# ddx39a (RNA helicase) in Xenopus tropicalis

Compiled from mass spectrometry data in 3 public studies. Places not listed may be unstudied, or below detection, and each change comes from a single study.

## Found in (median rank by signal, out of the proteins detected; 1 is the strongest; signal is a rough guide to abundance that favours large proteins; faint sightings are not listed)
- embryo	#170 of 1900 (1 study)
- toe tip with claw	#240 of 2100 (1 study)
- toe tip	#280 of 2300 (1 study)
- back skin	#320 of 2100 (1 study)

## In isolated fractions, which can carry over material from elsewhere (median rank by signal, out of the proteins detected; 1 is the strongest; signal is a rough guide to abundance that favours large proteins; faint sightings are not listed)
- skin, stratum corneum	#240 of 1200 (1 study)